**ROHU_029658, Fibrinogen gamma chain-like protein in Labeo rohita**

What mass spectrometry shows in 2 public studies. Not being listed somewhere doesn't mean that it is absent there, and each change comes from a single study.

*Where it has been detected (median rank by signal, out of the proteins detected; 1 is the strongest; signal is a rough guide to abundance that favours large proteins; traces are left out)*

kidney (Labeo rohita with Edwardsiella tarda); rank 29 of 660 (1 study)
kidney; rank 53 of 820 (1 study)
intestine; rank 160 of 2000 (1 study)